== Rattus norvegicus Dnajc17 (DnaJ homolog subfamily C member 17) [D3ZSC8] ==

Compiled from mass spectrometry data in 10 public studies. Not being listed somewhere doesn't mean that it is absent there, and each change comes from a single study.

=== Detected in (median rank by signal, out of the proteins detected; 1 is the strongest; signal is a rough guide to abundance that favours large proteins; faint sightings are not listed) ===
* cardiomyocytes; #1600 of 4000 (1 study)
* heart primordium; #2600 of 7200 (1 study)
* primitive heart tube; #2900 of 7100 (1 study)
* INS-1E cells; #3900 of 10000 (1 study)
* astrocytes; #2400 of 3700 (1 study)
* spinal cord; #3500 of 6000 (2 studies, 3200 to 3700)
* INS-1 cells; #3500 of 5000 (1 study)
* kidney; #4600 of 7300 (3 studies, 1500 to 5100)